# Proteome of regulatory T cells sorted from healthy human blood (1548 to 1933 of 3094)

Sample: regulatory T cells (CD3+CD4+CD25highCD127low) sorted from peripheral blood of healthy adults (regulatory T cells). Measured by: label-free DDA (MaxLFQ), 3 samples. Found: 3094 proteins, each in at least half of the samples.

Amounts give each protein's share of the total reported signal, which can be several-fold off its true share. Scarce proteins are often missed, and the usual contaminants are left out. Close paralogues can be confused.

LETM1: 48 ppm; PPP3CA: 48 ppm; RGS14: 48 ppm; ARHGAP15: 48 ppm; GPA33: 48 ppm; GIT2: 48 ppm; TOMM40: 48 ppm; SRPRB: 48 ppm; AP3D1: 48 ppm.
SMS: 47 ppm; RAD23A: 47 ppm; PPP2R5C: 47 ppm; TXNDC5: 47 ppm; GUSB: 47 ppm; DENND1C: 47 ppm; NDUFS6: 47 ppm; RNASEH2A: 47 ppm; THOC6: 47 ppm.
C11orf54: 47 ppm; SLC3A2: 46 ppm; PCYT1A/PCYT1B: 46 ppm; PPP1R2: 46 ppm; FLI1: 46 ppm; DDX27: 46 ppm; UFC1: 46 ppm; RASA2: 46 ppm; HAT1: 46 ppm.
HDGFL2: 46 ppm; HDAC2: 46 ppm; CD99: 46 ppm, seen in 2 of 3; SNRPC: 46 ppm; ANKFY1: 46 ppm; GSDMD: 46 ppm; CTPS1: 46 ppm; FTSJ3: 46 ppm; DARS2: 46 ppm.
TERF2: 46 ppm; LIMA1: 46 ppm; RRP1B: 45 ppm; NOP10: 45 ppm; COPS7B: 45 ppm; NT5C: 45 ppm; HACD3: 45 ppm; GRK6: 45 ppm; SPCS2: 45 ppm.
VBP1: 45 ppm; HDDC2: 45 ppm; IFITM1/IFITM2/IFITM3: 45 ppm; PLAA: 44 ppm; KRAS/HRAS: 44 ppm; SEC16A: 44 ppm; CHCHD2/CHCHD2P9: 44 ppm; CGGBP1: 44 ppm; MBD2: 44 ppm.
BAG6: 44 ppm; EHD4: 44 ppm; ACO1: 44 ppm; PRKRA: 44 ppm; SP3: 44 ppm; GALT: 44 ppm; FAS: 44 ppm; SDCBP: 44 ppm; AP1B1: 44 ppm.
PAFAH1B3: 44 ppm; LZIC: 43 ppm; LRRC59: 43 ppm; SP110: 43 ppm; CD3G: 43 ppm; CCDC12: 43 ppm; CHMP1B: 43 ppm; CD6: 43 ppm; SIPA1: 43 ppm.
EMG1: 43 ppm; FADD: 43 ppm; MAX: 43 ppm; GRAP: 43 ppm; DNAJC13: 43 ppm; RAB11FIP1: 43 ppm; USP15: 43 ppm; GIMAP8: 43 ppm; RPRD2: 42 ppm.
ELOB: 42 ppm; THOP1: 42 ppm; AP3B1: 42 ppm; EIF3J: 42 ppm; SNX5: 42 ppm; NAPRT: 42 ppm; RBM17: 42 ppm; SAP18: 42 ppm; SRRM1: 42 ppm.
AP1G1: 42 ppm; HSD17B12: 42 ppm; AHCYL2: 42 ppm; GIMAP7: 42 ppm; ECI1: 42 ppm; MCM2: 42 ppm; PPM1B: 42 ppm; NDUFS7: 42 ppm; ATP5MJ: 41 ppm.
HAGH: 41 ppm; GAK: 41 ppm; WDR37: 41 ppm; CAPRIN1: 41 ppm; HNRNPLL: 41 ppm; VAMP2: 41 ppm; CWC15: 41 ppm; DHRS7: 41 ppm; CBL: 41 ppm.
OCIAD2: 41 ppm; FXN: 41 ppm; BID: 41 ppm; EPS15: 41 ppm; CSNK2B: 41 ppm; CPSF2: 41 ppm; PPT1: 41 ppm; AFG3L2: 40 ppm; MCM7: 40 ppm.
SAMD9: 40 ppm; RAB35: 40 ppm; HLA-E: 40 ppm; RAB27A: 40 ppm; FBP1: 40 ppm; LAMTOR1: 40 ppm; SF3B6: 40 ppm; ACADSB: 40 ppm; ZC3H15: 40 ppm.
RELA: 40 ppm; DPY30: 40 ppm; OSBP: 40 ppm; ARID1A: 40 ppm; BPNT1: 40 ppm; IPO7: 40 ppm; ARHGAP17: 40 ppm; PIN4: 39 ppm; PUS1: 39 ppm.
SLIRP: 39 ppm; EBNA1BP2: 39 ppm; ARL8A: 39 ppm; IRF3: 39 ppm; DGLUCY: 39 ppm; CSNK2A2: 39 ppm; BZW1: 39 ppm; AP2S1: 39 ppm; PPM1F: 39 ppm.
RGS19: 39 ppm; CUL2: 39 ppm; IKBKG: 39 ppm; LEF1: 39 ppm; NDRG3: 39 ppm; CHLSN: 38 ppm; STK24: 38 ppm; CLYBL: 38 ppm; DENR: 38 ppm.
METAP1: 38 ppm; MAP3K5: 38 ppm; MANF: 38 ppm; SBDS: 38 ppm; JPT2: 38 ppm; GALK1: 38 ppm; PAG1: 38 ppm; PRKACA: 38 ppm; TRA2A: 38 ppm.
ACOT9: 38 ppm; DDB2: 38 ppm; CD3D: 38 ppm; LUC7L3: 38 ppm; PFDN1: 38 ppm; MYO9B: 38 ppm; FLYWCH2: 38 ppm; DHX16: 38 ppm; DHX38: 38 ppm.
ATP5MG: 37 ppm; BROX: 37 ppm; PPM1A: 37 ppm; ARPP19: 37 ppm; EDF1: 37 ppm; ALDH3A2: 37 ppm; HIBCH: 37 ppm; PTER: 37 ppm; TP53RK: 37 ppm.
HDHD5: 37 ppm; TAOK3: 37 ppm; DPP7: 37 ppm; OGA: 37 ppm; CD48: 37 ppm; PICALM: 37 ppm; RUFY1: 37 ppm; SRSF4: 37 ppm; COPS5: 37 ppm.
MAVS: 37 ppm; STT3A: 36 ppm; NELFA: 36 ppm; ATP6V1G1/ATP6V1G2: 36 ppm; SSR1: 36 ppm; BUD31: 36 ppm; HTATSF1: 36 ppm; DNAJA1: 36 ppm; UROD: 36 ppm.
NTPCR: 36 ppm; PGRMC2: 36 ppm; NUDT16L1: 36 ppm; REEP5: 36 ppm; CFAP20: 36 ppm; SLC2A3/SLC2A14: 36 ppm; TIMM44: 36 ppm; UBE2V1: 36 ppm; FOXP1: 36 ppm.
TIMM10: 36 ppm; ECI2: 36 ppm; HDHD3: 36 ppm; CSNK1A1: 36 ppm; FOXK1: 35 ppm; WNK1: 35 ppm; TRRAP: 35 ppm; SKIC2: 35 ppm; VPS26B: 35 ppm.
SRPRA: 35 ppm; GORASP2: 35 ppm; CDS2: 35 ppm; DBR1: 35 ppm; PMPCB: 35 ppm; POLR2E: 35 ppm; SCAMP3: 35 ppm; SCP2: 35 ppm; PDCD11: 35 ppm.
MFAP1: 35 ppm; XPNPEP1: 34 ppm; CIAPIN1: 34 ppm; RFC5: 34 ppm; NDUFB8: 34 ppm; LSM5: 34 ppm; GBF1: 34 ppm; GFPT1: 34 ppm; TIMM9: 34 ppm.
MAPK3: 34 ppm; AIMP2: 34 ppm; TNIK: 34 ppm; INF2: 34 ppm; TBL1XR1: 34 ppm; ARFGAP2: 34 ppm; EXOC8: 34 ppm; TIMM50: 34 ppm; CSTF3: 34 ppm.
SELL: 34 ppm; GPS1: 34 ppm; FN3KRP: 34 ppm; POSTN: 34 ppm; CPSF3: 34 ppm; NUP35: 34 ppm; DIMT1: 34 ppm; NCOR1: 34 ppm; MYCBP2: 34 ppm.
CPOX: 34 ppm; RAP2B: 34 ppm; GMPR2: 34 ppm; ATP6V1E1: 33 ppm; PPIL3: 33 ppm, seen in 2 of 3; MRTO4: 33 ppm; DRAP1: 33 ppm; PIGS: 33 ppm; NDUFB4: 33 ppm.
RBX1: 33 ppm; CNPY2: 33 ppm; MAP2K1: 33 ppm; BOP1: 33 ppm; TIMM13: 33 ppm; COASY: 33 ppm; KDM2A: 33 ppm; NCK1: 33 ppm; PLEKHO2: 33 ppm.
MYDGF: 33 ppm; ZMPSTE24: 33 ppm; EIF2A: 33 ppm; SPCS3: 33 ppm; NRM: 33 ppm; SEH1L: 33 ppm; GIMAP5: 33 ppm; EIF2AK2: 32 ppm; NUP88: 32 ppm.
ATP6V1H: 32 ppm; SAMM50: 32 ppm; BLMH: 32 ppm; BTN3A3: 32 ppm; SEC23B: 32 ppm; CBX5: 32 ppm; NOL7: 32 ppm; GON7: 32 ppm; PMVK: 32 ppm.
BAG5: 32 ppm; GAR1: 32 ppm; NME1: 32 ppm; IPO4: 32 ppm; UBE2K: 32 ppm; UTP14A: 32 ppm; RAB4B: 32 ppm; PCIF1: 32 ppm; RAB21: 32 ppm.
IPCEF1: 31 ppm; OAS3: 31 ppm; RRS1: 31 ppm; XAB2: 31 ppm; CDIPT: 31 ppm; PPP1CC: 31 ppm; UNC45A: 31 ppm; MICOS13: 31 ppm; HERC4: 31 ppm.
SF3B4: 31 ppm; HSP90AB4P: 31 ppm, seen in 2 of 3; DBT: 31 ppm; PSD4: 31 ppm; PMPCA: 31 ppm; GNAS: 31 ppm; PUDP: 31 ppm; BDH1: 31 ppm; CD7: 31 ppm.
ILK: 31 ppm; PLGRKT: 31 ppm; PACSIN2: 31 ppm; SKIC8: 31 ppm; EIF4EBP2: 31 ppm; LIG3: 31 ppm; CTSS: 31 ppm; CWF19L1: 30 ppm; RFC4: 30 ppm.
GPRIN3: 30 ppm; UBE2Z: 30 ppm; C9orf78: 30 ppm; PBXIP1: 30 ppm; G3BP2: 30 ppm; GMPPA: 30 ppm; TOLLIP: 30 ppm; DERPC: 30 ppm; SH3GL1: 30 ppm.
UBE2L6: 30 ppm; CISD2: 30 ppm; TOMM22: 30 ppm; NELFE: 30 ppm; COMMD2: 30 ppm; PNPO: 30 ppm; PABPC4: 30 ppm; NIFK: 30 ppm; IGKC: 30 ppm.
LIPA: 30 ppm; EPS15L1: 30 ppm; OMA1: 30 ppm, seen in 2 of 3; SLC25A4: 30 ppm, seen in 2 of 3; HMGB3: 30 ppm, seen in 2 of 3; COMMD9: 30 ppm; SF3B5: 30 ppm; CD59: 30 ppm; NUDCD2: 30 ppm.
CPPED1: 30 ppm; PSME3: 30 ppm; RER1: 30 ppm; SNAP23: 30 ppm; RNMT: 30 ppm; TBC1D5: 29 ppm; TNFAIP8L2: 29 ppm; CDC73: 29 ppm; THOC1: 29 ppm.
TUBG1/TUBG2: 29 ppm; RAB1A: 29 ppm; ALDH5A1: 29 ppm; TXNDC12: 29 ppm; PSAT1: 29 ppm; GMFB: 29 ppm; TNPO3: 29 ppm; MAP7D1: 29 ppm; GTF2B: 29 ppm.
SDF2L1: 29 ppm; BRK1: 29 ppm; GRWD1: 29 ppm; PRDX4: 29 ppm; MSH6: 29 ppm; CNOT1: 29 ppm; EIF2B1: 29 ppm; GNL3: 29 ppm; RBM27: 29 ppm.
IGLC3/IGLC2/IGLC1/…: 29 ppm; NFYC: 29 ppm; PRMT5: 29 ppm; RBBP5: 29 ppm; MCM4: 29 ppm; CASP3: 29 ppm; FKBP15: 29 ppm; WDR33: 29 ppm.